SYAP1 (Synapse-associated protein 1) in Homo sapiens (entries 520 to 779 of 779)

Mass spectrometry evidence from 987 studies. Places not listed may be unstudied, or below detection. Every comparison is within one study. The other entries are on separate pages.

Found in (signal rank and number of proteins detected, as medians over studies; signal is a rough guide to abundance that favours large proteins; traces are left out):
• lung microvascular endothelial cells  no. 2800 of 4600 (1 study)
• liver metastasis  no. 3500 of 7000 (1 study)
• white matter  no. 3500 of 6900 (1 study)
• IMR-90 cells  no. 3600 of 7500 (1 study)
• MOLM-13 cells  no. 3200 of 5800 (3 studies, 2200 to 3200)
• Kasumi-1 cells  no. 3000 of 5200 (2 studies, 3000 to 3100)
• Burkitt lymphoma tumor  no. 2900 of 4900 (1 study)
• astrocytes (Homo sapiens with Human immunodeficiency virus 1 with Severe acute respiratory syndrome coronavirus 2)  no. 3200 of 5600 (1 study)
• primary hepatocytes  no. 3100 of 5400 (2 studies, 2500 to 3800)
• ES-2 cells  no. 3000 of 4800 (1 study)
• skin-derived mast cells  no. 2700 of 4100 (1 study)
• IGROV1 cells  no. 3100 of 5200 (1 study)
• pancreatic islets  no. 2900 of 4700 (3 studies, 1600 to 3200)
• Ishikawa cells  no. 3200 of 5400 (2 studies, 1900 to 4400)
• ME-1 cells  no. 3300 of 5800 (1 study)
• metastatic pancreatic ductal adenocarcinoma tumor  no. 3600 of 7000 (1 study)
• mobilized peripheral blood CD34+ cells  no. 4000 of 8300 (1 study)
• carotid atherosclerotic plaque  no. 2900 of 4400 (1 study)
• KMS-34 cells  no. 3000 of 4700 (1 study)
• umbilical vein endothelial cells  no. 3300 of 5600 (4 studies, 1500 to 4100)
• KM12C cells  no. 3700 of 6800 (1 study)
• MEG-01 cells  no. 3800 of 7300 (2 studies, 3200 to 4400)
• OCI-AML5 cells  no. 3400 of 5900 (1 study)
• HFF-1 cells (Homo sapiens with Human betaherpesvirus 5)  no. 3200 of 5100 (1 study)
• pancreas  no. 3600 of 6300 (2 studies, 3100 to 4000)
• HEL92.1.7 cells  no. 3500 of 5800 (1 study)
• KG-1 cells  no. 3500 of 6000 (1 study)
• naive T cells  no. 3400 of 5400 (1 study)
• breast  no. 3500 of 5900 (1 study)
• giant cell tumor of bone cells  no. 3900 of 7000 (1 study)
• fibroblasts (Homo sapiens with Human betaherpesvirus 5)  no. 3800 of 6900 (1 study)
• osteosarcoma cells  no. 3900 of 7100 (1 study)
• KM12SM cells  no. 3800 of 6700 (1 study)
• proximal tubular epithelial cells  no. 3700 of 6400 (1 study)
• organotypic epidermis  no. 3900 of 6700 (1 study)
• CaOV3 cells  no. 3400 of 5000 (1 study)
• SEM cells  no. 4300 of 8100 (1 study)
• CD34+ hematopoietic stem/progenitor cells  no. 4000 of 7000 (1 study)
• left ventricle  no. 3700 of 6100 (2 studies, 2800 to 4600)
• LGG275 astrocytoma cells  no. 3500 of 5300 (1 study)
• memory T cells  no. 3600 of 5500 (1 study)
• pancreatic stroma  no. 3500 of 5300 (1 study)
• synovial membrane  no. 4000 of 7000 (1 study)
• OVSAHO cells  no. 3400 of 5000 (1 study)
• THP-1 cells (Homo sapiens with Semliki Forest virus)  no. 3400 of 4900 (1 study)
• cultured adipocytes  no. 3800 of 6000 (1 study)
• lung adenocarcinoma cells  no. 4100 of 7100 (2 studies, 2800 to 5400)
• interventricular septum  no. 3600 of 5400 (1 study)
• myocardium  no. 3800 of 6000 (1 study)
• iPSC-derived microglia  no. 4000 of 6500 (1 study)
• osteoblasts  no. 4200 of 7100 (1 study)
• peripheral blood leukemia cells  no. 3800 of 5600 (3 studies, 3700 to 4000)
• iPSC-derived cardiac cells  no. 4200 of 6800 (1 study)
• medulloblastoma  no. 4300 of 7200 (1 study)
• peripheral blood AML blasts  no. 3800 of 5500 (1 study)
• midbrain organoids  no. 4100 of 6300 (1 study)
• iPSC-derived midbrain progenitor cells  no. 4200 of 6700 (1 study)
• TEX cells  no. 4300 of 6800 (1 study)
• CD8+ CAR-T cells  no. 4200 of 6400 (1 study)
• cardiac organoids  no. 4600 of 6600 (1 study)
• D283 Med cells  no. 5900 of 9600 (1 study)

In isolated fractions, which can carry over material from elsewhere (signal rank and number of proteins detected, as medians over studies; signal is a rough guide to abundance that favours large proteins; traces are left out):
• P493-6 cells, membranes  no. 140 of 2700 (1 study)
• SHEP21N cells, membranes  no. 230 of 3200 (1 study)
• HEK293 cells, cytosol  no. 490 of 3500 (1 study)
• fibroblasts, cytosol (Homo sapiens with Murine respirovirus)  no. 720 of 5900 (1 study)
• fibroblasts, cytosol  no. 760 of 6100 (1 study)
• HEK293T cells, gel filtration complex fractions  no. 390 of 1500 (1 study)
• K562 cells, lysosomal insoluble fraction  no. 600 of 3600 (1 study)
• HEK293F cells, cytosol  no. 560 of 2900 (1 study)
• HEK293T cells, lysosomes  no. 600 of 2700 (1 study)
• BEAS-2B cells, cytoplasm  no. 700 of 3800 (1 study)
• HEK293F cells, cytoplasm  no. 880 of 5700 (1 study)
• PC-3 cells, membranes  no. 910 of 4600 (1 study)
• HEK293 cells, soluble fraction  no. 1100 of 4300 (1 study)
• retina, lysis buffer extract  no. 1100 of 4400 (1 study)
• hippocampus, lysis buffer extract  no. 1200 of 4300 (1 study)
• LS1034 cells, culture medium  no. 1400 of 5700 (1 study)

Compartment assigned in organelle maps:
• cytosol  U2OS cells, NCI-H2009 cells, NCI-H727 cells, Flp-In 293 cells, SGBS adipocytes, SGBS preadipocytes

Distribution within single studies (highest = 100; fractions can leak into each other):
• MDA-MB-157 cells 100, HCC1419 cells 98, T47D cells 96, CAL-51 cells 86, down to HCC1143 cells 50
• RKO cells 100, HT-29 cells 77, induced pluripotent stem cells 33
• A-498 cells 100, Caki-2 cells 74, Caki-1 cells 37, ECRF24 cells 26, down to ACHN cells 18
• SET-2 cells 100, SD-1 cells 92, MM6 cells 68, UT-7 cells 66, down to KG-1 cells 26
• SH-4 cells 100, SK-MEL-1 cells 72, SK-MEL-3 cells 62, A375 cells 51, down to G-361 cells 46
• TANOUE cells 100, NALM-16 cells 67, COG-LL-356h cells 64, CCRF-SB cells 64, down to MHH-CALL-2 cells 24
• HEK293T cells 100, SK-N-AS cells 67, CAL-33 cells 63, Jurkat cells 18
• adipocytes 100, white adipose tissue 68, stromal vascular fraction 37
• HEK293T cells 100, RPE1 cells 69, HCT116 cells 55, U2OS cells 39
• SNU-182 cells 100, SNU-387 cells 41, Huh7 cells 31, HLE cells 26, down to HepG2 cells 5
• NCI-H1975 cells 100, K562 cells 95, SK-MEL-147 cells 89, A431 cells 85, down to Jurkat cells 37
• SW1990 cells 100, MIA PaCa-2 cells 68, Panc 10.05 cells 51, PANC-1 cells 44, down to AsPC-1 cells 24
• A549 cells 100, K562 cells 42, HEK293 cells 40, GAMG cells 38, down to Jurkat cells 3
• fractions of neural stem cells: cytosol 100, whole 82, nucleus 21
• fractions of HEK293T cells: microsomes 100, REEP5-positive ER membrane vesicles 75, whole 46
• fractions of HEK293T cells: SEC61b-positive ER membrane vesicles 100, microsomes 96, whole 55

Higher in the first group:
• PeS-9 (4 µM, 48 h) vs DMSO vehicle [human 22Rv1 prostate cancer cells]: quantified only in PeS-9 48 h (n=3)
• EBV infection (4 days) vs uninfected [primary B cells isolated from human peripheral blood and cultured]: 1.4x (n=3)
• EBV infection (7 days) vs uninfected [primary B cells isolated from human peripheral blood and cultured]: 1.4x (n=3)
• EBV infection (14 days) vs uninfected [primary B cells isolated from human peripheral blood and cultured]: 1.6x (n=3)
• EBV infection (28 days) vs uninfected [primary B cells isolated from human peripheral blood and cultured]: 1.9x (n=3)
• triple-negative breast tumor vs matched adjacent non-tumor tissue [surgically resected breast tissue from patients with triple-negative breast cancer]: 1.8x (n=9)
• SARS-CoV-2 infection (24 h) vs mock [human Calu-3 cells]: 1.3x (n=3)
• differentiated cells vs stem cells [differentiated epithelial cells of human colon organoids grown in vitro vs stem cells of human colon organoids grown in vitro]: 1.5x (n=3)
• p53 and p62 double knockdown vs control shRNA [cultured human cancer cells carrying mutant p53 R273H]: 1.5x (n=2)
• FBL knockdown vs scrambled control, 96 h [cultured human cells]: 2x (n=3)
• 5 µM FRB44 vs untreated [patient-derived GNS166 glioma stem cells cultured as adherent neural stem cell cultures]: 1.6x (n=4)
• 5 µM FRB56 vs untreated [patient-derived GNS166 glioma stem cells cultured as adherent neural stem cell cultures]: 1.8x (n=4)
• CSC-enriched spheroids in serum-free 3D culture vs adherent parental cells in serum-containing medium [human HCT116 colorectal cancer cells]: 2.3x (n=3)
• day 12 of HC3X differentiation vs day 0 undifferentiated [human induced pluripotent stem cells undergoing hepatogenic differentiation]: 2x (n=4)
• day 20 of HC3X differentiation vs day 0 undifferentiated [human induced pluripotent stem cells undergoing hepatogenic differentiation]: 1.7x (n=4)
• induced hepatocytes vs iPSCs, both control [induced hepatocytes differentiated from human iPSCs in culture vs human induced pluripotent stem cells]: 2.4x (n=5)
• ATG12 knockout vs wild type [day-12 induced neurons derived from human H9 embryonic stem cells]: 1.6x (n=4)
• ATG12 knockout vs wild type [human H9 embryonic stem cell-derived induced neurons at day 20 of differentiation]: 2x (n=4)
• day 13 of differentiation vs day 0 iPSCs [human Ff-I01 iPSCs differentiated into hepatocyte-like cells in 2D culture]: 1.9x (n=3)
• day 17 of differentiation vs day 0 iPSCs [human Ff-I01 iPSCs differentiated into hepatocyte-like cells in 2D culture]: 1.9x (n=2)
• day 21 of differentiation vs day 0 iPSCs [human Ff-I01 iPSCs differentiated into hepatocyte-like cells in 2D culture]: 2.5x (n=3)
• apical-out suspension culture vs Matrigel culture, both in differentiation medium for 6 days [human jejunal enteroids derived from adult stem cells]: 1.9x (n=4)
• ATP6V1E1 knockdown vs non-targeting control [lysosomes isolated by Lyso-IP from human K562 CRISPRi cells (total lysosomal extract)]: 1.3x (n=3)
• hepatocellular carcinoma vs intrahepatic cholangiocarcinoma on normal liver [fresh-frozen tumour tissue from patients with liver or bile duct cancers]: 2.4x (n=6)
• stimulation (anti-CD3/CD28, IL-12, IL-18, 18 h) vs IL-2 only [IL-2 expanded human MAIT cells isolated from blood and cultured]: 1.5x (n=4)
• NEDD4 siRNA knockdown vs control siRNA [human MDA-MB-231 breast cancer cells]: 1.5x (n=3)
• MDA-MB-231 triple-negative breast cancer cells vs non-tumorigenic MCF-10A cells [human MDA-MB-231 breast cancer cells vs human MCF-10A breast epithelial cells]: 2.5x (n=9)
• IGF1 supplementation vs none, day 5 of differentiation [primary human myotubes differentiated in culture from skeletal muscle myoblasts in serum-free medium]: 1.6x (n=4)
• JWJ-01-306 (5 days) vs DMSO [human pancreatic ductal adenocarcinoma cells]: 1.8x (n=3)
• PC3 prostate cancer cells vs benign RWPE-1 cells, both in MEM [human PC3 prostate cancer cells vs human RWPE-1 benign prostate epithelial cells]: 2.3x (n=3)
• 48 h after enzymatic dissociation vs undissociated monolayer [human induced pluripotent stem cell-derived retinal pigment epithelium monolayers]: 1.4x (n=3)
• palbociclib alone (enlarged) vs palbociclib plus Torin1 for 6 days [human RPE1 cells arrested in G1 with palbociclib]: 2.1x (n=3)
• enlarged cells vs contact-inhibited cells, both in palbociclib for 6 days [human RPE1 cells arrested in G1 with palbociclib]: 1.7x (n=3)
• 10 µM TBBPS vs DMSO (8 days) [in vitro differentiated human SGBS adipocytes]: 1.7x (n=4)
• 32 °C vs 37 °C in non-silencing control cells [human U-2 OS osteosarcoma cells]: 1.5x (n=4)
• 1 nM R1881 for 28 h vs DMSO [human VCaP prostate cancer cells after 2 days in hormone-deprived medium]: 1.5x (n=3)

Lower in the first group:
• riboflavin-deficient vs 1 µM riboflavin medium, 144 h [human A375 melanoma cells]: 1.7x (n=5)
• HIV-1 and SARS-CoV-2 co-infection vs mock [primary human brain astrocytes cultured from healthy cortical tissue]: 1.3x (n=3)
• 100 µM paraquat (24 h) vs untreated [primary human brain microvascular endothelial cells expanded in culture]: 2x (n=3)
• RS-35d (20 µM, 24 h) vs DMSO vehicle [human BxPC-3 pancreatic ductal adenocarcinoma cells]: 2.6x (n=3)
• cortical organoids (IDMA medium) vs undifferentiated iPSCs [10-week cortical organoids differentiated from human induced pluripotent stem cells vs human induced pluripotent stem cells (UCLiOO017-A-1 line)]: 4.9x (n=3)
• cortical organoids (BrainPhys medium) vs undifferentiated iPSCs [10-week cortical organoids differentiated from human induced pluripotent stem cells vs human induced pluripotent stem cells (UCLiOO017-A-1 line)]: 5.9x (n=3)
• 14 days of differentiation (PBS) vs undifferentiated [human neural stem cells differentiated in culture for 14 days vs human neural stem cells in culture]: 1.6x (n=3)
• 60 days of differentiation vs undifferentiated stem cells [human neocortex-derived neuroepithelial stem cell cultures]: 3.9x (n=3)
• 90 days of differentiation vs undifferentiated stem cells [human neocortex-derived neuroepithelial stem cell cultures]: 1.9x (n=3)
• 120 days of differentiation vs undifferentiated stem cells [human neocortex-derived neuroepithelial stem cell cultures]: 2.9x (n=2)
• invasive carcinoma vs FOXJ1-negative epithelium [laser-microdissected epithelial cells from human fallopian tube lesions and high-grade serous carcinoma]: 1.5x (n=6)
• MRPS27 knockout vs wild type [human HEK293 cells]: 2x (n=4)
• HNF4A DNA-binding domain deletion vs wild type, at day 9 [hepatic progenitor cells (day 9 of differentiation) derived from human embryonic stem cells]: 1.7x (n=4)
• MERS-CoV infection (24 h) vs mock [human Huh7 hepatoma cells]: 1.4x (n=3)
• Ngn2-induced neurons (18 days) vs hiPSCs [human hiPSC-derived Ngn2-induced neurons vs human hiPSCs]: 2.8x (n=2)
• day 4 vs day 0 of neuronal differentiation [H9 human embryonic stem cells differentiating into induced neurons by NGN2 induction]: 1.4x (n=2)
• day 6 vs day 0 of neuronal differentiation [H9 human embryonic stem cells differentiating into induced neurons by NGN2 induction]: 1.5x (n=2)
• day 12 vs day 0 of neuronal differentiation [H9 human embryonic stem cells differentiating into induced neurons by NGN2 induction]: 1.5x (n=2)
• FAM134A/C double knockout vs wild type [day-12 induced neurons derived from human H9 embryonic stem cells]: 1.3x (n=3)
• day 7 of neuronal induction vs undifferentiated iPSCs [human iPSC-derived cells carrying doxycycline-inducible NGN2, cultured feeder-free]: 2.1x (n=3)
• day 14 of neuronal induction vs undifferentiated iPSCs [human iPSC-derived cells carrying doxycycline-inducible NGN2, cultured feeder-free]: 2.5x (n=3)
• day 3 of neuronal differentiation vs undifferentiated iPSCs [human KOLF2.1J iPSCs differentiated into neurons in culture]: 1.8x (n=5)
• day 7 of neuronal differentiation vs undifferentiated iPSCs [human KOLF2.1J iPSCs differentiated into neurons in culture]: 2.7x (n=5)
• day 10 of neuronal differentiation vs undifferentiated iPSCs [human KOLF2.1J iPSCs differentiated into neurons in culture]: 5.6x (n=5)
• day 14 of neuronal differentiation vs undifferentiated iPSCs [human KOLF2.1J iPSCs differentiated into neurons in culture]: 6.3x (n=5)
• day 21 of neuronal differentiation vs undifferentiated iPSCs [human KOLF2.1J iPSCs differentiated into neurons in culture]: 9.4x (n=5)
• day 7 of differentiation vs day 0 iPSCs [human Ff-I01 iPSCs differentiated into hepatocyte-like cells in 2D culture]: 1.3x (n=3)
• PMA vs untreated, in SNORD91A-inactivated cells [human K562 cells with SNORD91A gene inactivated]: 1.9x (n=4)
• differentiation day 1 (24 h) vs proliferating myoblasts (day -1) [immortalized human KM155C25 skeletal muscle satellite cells]: 2.1x (n=3)
• differentiation day 2 (48 h) vs proliferating myoblasts (day -1) [immortalized human KM155C25 skeletal muscle satellite cells]: 1.9x (n=3)
• differentiation day 3 (72 h) vs proliferating myoblasts (day -1) [immortalized human KM155C25 skeletal muscle satellite cells]: 1.5x (n=3)
• differentiation day 4 (96 h) vs proliferating myoblasts (day -1) [immortalized human KM155C25 skeletal muscle satellite cells]: 1.4x (n=3)
• long-term estrogen-deprived (LTED) vs parental, both serum-starved and unstimulated [human MCF7 breast cancer cells]: 1.7x (n=3)
• tamoxifen-resistant (TAMR) vs parental, both serum-starved and unstimulated [human MCF7 breast cancer cells]: 1.6x (n=3)
• long-term estrogen-deprived (LTED) cells in their own estrogen-free medium vs parental cells in normal medium [human MCF7 breast cancer cells]: 1.8x (n=3)
• tamoxifen-resistant (TAMR) cells with 4-hydroxytamoxifen vs parental cells in normal medium [human MCF7 breast cancer cells]: 1.9x (n=3)
• long-term estrogen deprivation vs parental regular medium [human MCF7 breast cancer cells]: 1.9x (n=3)
• Plasmax vs DMEM culture medium [human MDA-MB-231BR breast cancer cells]: quantified only in DMEM (n=3)
• 100 nM crenolanib vs DMSO control [human MOLM-14 acute myeloid leukemia cells]: 1.5x (n=3)
• crenolanib plus HPI-1 combination vs DMSO control [human MOLM-14 acute myeloid leukemia cells]: 1.4x (n=3)
• differentiation medium vs proliferation medium [immortalized human skeletal muscle cells (7304.1 line) in differentiation medium vs immortalized human skeletal muscle cells (7304.1 line) in proliferation medium]: 1.6x (n=3)
• ALKAL2 with lorlatinib vs ALKAL2 alone, 24 h [human NB1 neuroblastoma cells]: 1.4x (n=2)
• 500 nM brequinar (7 days) vs DMSO [human PaTu-8902 pancreatic cancer cells]: 1.4x (n=3)
• day 3 vs day 0 of neuronal induction, 2D culture [human ReNcell neural stem cells differentiated into neurons]: 1.4x (n=2)
• day 18 vs day 0 of neuronal induction, 3D culture [human ReNcell neural stem cells differentiated into neurons]: 1.6x (n=2)
• retinoic acid (7 days) vs vehicle [human SH-SY5Y neuroblastoma cells]: 1.5x (n=3)
• differentiated vs undifferentiated, wild type [human SH-SY5Y neuroblastoma cells]: 1.9x (n=3)
• retinoic acid in 10% FBS for 6 days vs undifferentiated [human SH-SY5Y neuroblastoma cells]: 1.8x (n=3)
• retinoic acid then retinoic acid plus TPA in 10% FBS for 6 days vs undifferentiated [human SH-SY5Y neuroblastoma cells]: 1.7x (n=3)
• retinoic acid in 3% FBS for 6 days vs undifferentiated [human SH-SY5Y neuroblastoma cells]: 1.8x (n=3)
• retinoic acid then retinoic acid plus TPA in 3% FBS for 6 days vs undifferentiated [human SH-SY5Y neuroblastoma cells]: 1.6x (n=3)
• doxycycline-induced EWSR1-FLI1 knockdown vs untreated [human SK-ES-1 Ewing sarcoma cells with doxycycline-inducible EWSR1-FLI1 shRNA]: 1.6x (n=3)
• oxaliplatin vs untreated, both with OGT knockdown [human SW620 colorectal cancer cells]: 1.7x (n=3)
• 20 nm ammonium gold nanoparticles (15 µg/mL, 24 h) vs untreated [undifferentiated human THP-1 monocytic cells]: 1.8x (n=3)
• PMA-differentiated M0 macrophages vs undifferentiated THP-1 monocytes [PMA-differentiated human THP-1 macrophages vs human THP-1 cells]: 1.5x (n=3)
• reconditioning with whole blood vs decellularized [tissue-engineered human veins]: 1.4x (n=15)
• TA shRNA knockdown vs wild type (10 days) [human WaGa Merkel cell carcinoma cells]: 1.6x (n=3)

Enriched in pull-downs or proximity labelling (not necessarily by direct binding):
• CAR-BirA BioID vs control construct [streptavidin pull-downs from human 16HBE bronchial epithelial cells]: quantified only in CAR-BirA (n=4)
• ILS-1 probe with UV crosslinking vs DMSO [avidin pull-downs of the soluble fraction from human A549 cells]: 2x (n=6)
• TurboID-KCNK3 pull-down vs YFP or empty-vector control [streptavidin pull-downs of biotinylated proteins from human cells expressing TurboID constructs]: 2.7x (n=4)
• biotin labeling vs no biotin, both after bafilomycin A1 pretreatment [streptavidin pull-downs from human cells expressing miniTurbo-OPTN-GFP]: 24x (n=4)
• TurboID-PARP7 pull-down vs parental cells without TurboID [streptavidin pull-downs of biotinylated proteins from human HAP1 cells]: quantified only in TurboID-PARP7 (n=3)
• TOM20-miniTurbo BioID vs CPT1A-miniTurbo BioID control [streptavidin pull-downs of biotinylated proteins from human HCT116 cells expressing endogenous miniTurbo fusions]: 2.3x (n=2)
• TurboID-MCL1 pull-down vs TurboID-GFP alone [streptavidin pull-downs from human HCT116 cells expressing TurboID-MCL1 vs streptavidin pull-downs from human HCT116 cells expressing TurboID-GFP]: quantified only in MCL1 bait (n=3)
• BirA*-FLAG-HDLBP induced (doxycycline) vs uninduced, both with biotin [streptavidin pull-downs of biotinylated proteins from human HEK293 Flp-In T-REx cells carrying BirA*-FLAG-HDLBP]: quantified only in HDLBP BioID (n=2)
• RNPS1 C-terminal deletion-TurboID vs NLS-TurboID control [streptavidin pull-downs of biotinylated proteins from human HEK293 Flp-In T-REx cells expressing FLAG-TurboID constructs]: quantified only in RNPS1 DelC (n=4)
• RNPS1 RRM-TurboID vs NLS-TurboID control [streptavidin pull-downs of biotinylated proteins from human HEK293 Flp-In T-REx cells expressing FLAG-TurboID constructs]: quantified only in RNPS1 RRM (n=4)
• TurboID-CFTR WT pull-down vs non-transfected cells [streptavidin pull-downs of biotinylated proteins from human HEK293 cells]: 17x (n=4)
• TurboID-SCAPER pull-down vs untagged cells, both with combretastatin A4 [streptavidin pull-downs of biotinylated proteins from human Flp-In T-REx HEK293 cells]: 31x (n=2)
• HA-miniTurboID-DPP9 pull-down vs DPP9 knockout cells without bait [streptavidin pull-downs of biotinylated proteins from human HEK293 DPP9 knockout Flp-In T-REx cells]: quantified only in mTB-DPP9 bait (n=3)
• HA-miniTurboID-DPP9 S730A pull-down vs cells without bait, both with thapsigargin [streptavidin pull-downs of biotinylated proteins from human HEK293 DPP9 knockout Flp-In T-REx cells]: 110x (n=2)
• hydroxylamine-treated (S-palmitoylated protein enrichment) vs no hydroxylamine control [acyl-biotin exchange streptavidin pull-downs from human HEK293 cells]: 6.1x (n=4)
• BirA*-LSD1 pull-down vs BirA*-NLS [streptavidin pull-downs from human HEK293T cells transiently expressing BirA* fusion proteins]: 2.3x (n=3)
• HDAC1-BirA* pull-down vs BirA*-NLS [streptavidin pull-downs from human HEK293T cells transiently expressing BirA* fusion proteins]: 3.5x (n=3)
• BirA*-CoREST1 pull-down vs BirA*-NLS [streptavidin pull-downs from human HEK293T cells transiently expressing BirA* fusion proteins]: 2.3x (n=3)
• TurboID-FOXQ1 pull-down vs TurboID alone [streptavidin pull-downs from human HEK293T cells expressing TurboID, treated with biotin]: 4.2x (n=4)
• APEX2-SEC12 vs APEX2 alone, in parental cells [human 293T cells expressing APEX2 alone or APEX2-tagged ER exit site components]: quantified only in PAR SEC12 (n=4)
• APEX2-SEC13 vs APEX2 alone, in parental cells [human 293T cells expressing APEX2 alone or APEX2-tagged ER exit site components]: quantified only in PAR SEC13 (n=4)
• miniTurbo-CSNK1G1 (30 min biotin) vs miniTurbo-V5 alone (60 min biotin) [streptavidin pull-downs from human HEK293T cells]: quantified only in CK1γ1 bait (n=3)
• APEX2-HspB2 with equimolar HspB3 vs APEX2-NLS control [streptavidin pull-downs of biotinylated proteins from human HEK293T cells]: 5.8x (n=2)
• TurboID::SQSTM1 pull-down vs TurboID alone [streptavidin pull-downs of biotinylated proteins from human HEK-293T cells transduced with lentiviral constructs]: 2.3x (n=4)
• split TurboID tau repeat domain proximity labeling vs mock transfection [streptavidin pull-downs of biotinylated proteins from human HEK293T cells]: quantified only in split TurboID TauRD (n=6)
• TurboID-TMEM120A vs TurboID-NES [streptavidin pull-downs from ER membrane fractions of human HEK293T cells treated with oleic acid]: 4.8x (n=3)
• N3pSof probe (200 µM) vs DMSO [probe-labelled protein enrichments from human HEK293T cells]: 2.6x (n=4)
• IRE1α-TurboID vs V5-TurboID control, both with DMSO [streptavidin pull-downs of biotinylated proteins from human HMC-1.2 mast cell leukemia cells expressing IRE1α-TurboID vs streptavidin pull-downs of biotinylated proteins from human HMC-1.2 mast cell leukemia cells expressing V5-TurboID]: 2.2x (n=3)
• IRE1α-TurboID vs V5-TurboID control, both with tunicamycin [streptavidin pull-downs of biotinylated proteins from human HMC-1.2 mast cell leukemia cells expressing IRE1α-TurboID vs streptavidin pull-downs of biotinylated proteins from human HMC-1.2 mast cell leukemia cells expressing V5-TurboID]: 2.3x (n=3)
• Kv1.3-TurboID fusion pull-down vs non-TurboID control pull-down [streptavidin pull-downs of biotinylated proteins from human Jurkat T cells]: quantified only in Kv1.3-TurboID (n=3)
• HILPDA-TurboID pull-down vs NES-TurboID pull-down [streptavidin pull-downs from human RCC4 clear cell renal carcinoma cells expressing TurboID fusions]: 2.5x (n=2)
• APEX2-CCNF biotinylation with biotin-phenol vs without biotin-phenol [streptavidin pull-downs from human SH-SY5Y cells stably expressing myc-APEX2-CCNF]: 4.9x (n=3)
• Rab3b-APEX2 pull-down vs NES-APEX2 pull-down [streptavidin pull-downs of biotinylated proteins from human umbilical vein endothelial cells (HUVEC)]: 3.8x (n=3)

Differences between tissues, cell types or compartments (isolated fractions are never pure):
• primary adipocytes vs stromal vascular fraction [Homo sapiens]: 2.7x higher (n=7)
• fibroblasts vs iPSCs [Homo sapiens]: 1.3x higher (n=3)
• immortalized HCMEC/D3 cells vs primary HBMVEC [Homo sapiens]: 2x higher (n=3)
• nuclear fraction vs cytoplasmic fraction [Homo sapiens HEK293F cells]: 21x lower (n=4)
• microsomes vs cell lysate [human HEK293T cells expressing cleavable epitope-tagged REEP5]: 2x higher (n=3)
• microsomes vs cell lysate [human HEK293T cells expressing cleavable epitope-tagged SEC61b]: 1.7x higher (n=3)
• hepatic stellate cells vs hepatocytes [Homo sapiens]: 3x higher (n=3)
• HepG2 cells vs PH5CH hepatocytes [Homo sapiens]: 3.9x lower (n=3)
• HT-29 cells vs iPSCs [Homo sapiens]: 2.4x higher (n=3)
• MCF-7 vs HEK293 cells [Homo sapiens]: 1.6x lower (n=3)
• MoVes vs small EVs [extracellular vesicles from human MDA-MB-231 breast cancer cells]: 1.8x higher (n=3)
• nucleus vs whole cell input [human neural stem cells]: 3.8x lower (n=4)
• nucleus vs cytosol [human neural stem cells]: 4.7x lower (n=4)
• hSYN1::dTomato+ neurons vs SOX2::EGFP+ progenitors at day 40 [Homo sapiens]: 1.4x lower (n=3)
• ductal organoids vs exocrine tissue [Homo sapiens]: 3.1x higher (n=2)
• RKO cells vs iPSCs [Homo sapiens]: 3.1x higher (n=3)
• extracellular vesicles vs whole cell lysate [Homo sapiens trophectoderm stem cells]: 2.6x lower (n=6)
• whole adipose tissue vs stromal vascular fraction [Homo sapiens]: 1.9x higher (n=7)

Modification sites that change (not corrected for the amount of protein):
• K118 acetylation (Q96A49): HDAC3 knockout with catalytically inactive HDAC3 vs wild type [human HAP1 cells]: 1.5x lower (n=3)
• S269 phosphorylation (Q96A49): MRTX1257 (24 h) vs DMSO [human NCI-H358 lung cancer cells]: 1.6x lower (n=4)
• S269 phosphorylation (Q96A49): MRTX1257 (72 h) vs DMSO [human SW837 colorectal cancer cells]: 1.4x lower (n=4)
• S273 phosphorylation (Q96A49): USP7 inhibitor (2 h) vs untreated [human retinal pigment epithelial cells]: 2.6x lower (n=3)
• S273 phosphorylation (Q96A49): USP7 inhibitor (4 h) vs untreated [human retinal pigment epithelial cells]: 4.1x lower (n=2)
• S273 phosphorylation (Q96A49): okadaic acid vs untreated [human retinal pigment epithelial cells]: 1.6x lower (n=3)
• S273 phosphorylation (Q96A49): 2 µM rosiglitazone vs solvent control [differentiated human SGBS adipocytes at day 12]: 7.8x higher (n=4)
• S273 phosphorylation (Q96A49): differentiated adipocytes (solvent) vs preadipocytes [differentiated human SGBS adipocytes at day 12 vs human SGBS preadipocytes]: 2.5x lower (n=4)
• S313 phosphorylation (Q96A49): 30 min anti-IgM stimulation vs unstimulated, both with DMSO solvent [human BL-2 Burkitt lymphoma cells]: 1.7x lower (n=2)
• S313 phosphorylation (Q96A49): MRTX1257 (24 h) vs DMSO [human MIA PaCa-2 pancreatic cancer cells]: 1.5x lower (n=4)
• S313 phosphorylation (Q96A49): vvDD-IL2 vaccinia virus infection vs mock [human PANC-1 pancreatic carcinoma cells]: 1.4x higher (n=4)
• S313 phosphorylation (Q96A49): 4 days vs 0 min of differentiation [human pluripotent stem cells differentiating into cerebral organoids]: 1.7x lower (n=4)
• S313 phosphorylation (Q96A49): 8 days vs 0 min of differentiation [human pluripotent stem cells differentiating into cerebral organoids]: 1.7x lower (n=4)
• S313 phosphorylation (Q96A49): MRTX1257 (24 h) vs DMSO [human SW837 colorectal cancer cells]: 1.5x lower (n=4)
• S313 phosphorylation (Q96A49): MRTX1257 (72 h) vs DMSO [human SW837 colorectal cancer cells]: 2.2x lower (n=4)
• S86 phosphorylation (Q96A49): 30 min anti-IgM stimulation vs unstimulated, both with DMSO solvent [human BL-2 Burkitt lymphoma cells]: 1.7x higher (n=2)
• T248 phosphorylation (Q96A49): calcium ionophore-derived EVs (30 min) vs PBS [human HMEC-1 microvascular endothelial cells]: 1.5x higher (n=3)
• T248 phosphorylation (Q96A49): activation for 6 h vs unstimulated [human Jurkat T cells]: 2.2x lower (n=3)
• T248 phosphorylation (Q96A49): 2 µM rosiglitazone vs solvent control [differentiated human SGBS adipocytes at day 12]: 1.8x higher (n=4)
• T259 phosphorylation (Q96A49): 2 µM rosiglitazone vs solvent control [differentiated human SGBS adipocytes at day 12]: 3.4x higher (n=4)
• Y327 phosphorylation (Q96A49): 30 min anti-IgM stimulation vs unstimulated, both with DMSO solvent [human BL-2 Burkitt lymphoma cells]: 1.9x higher (n=2)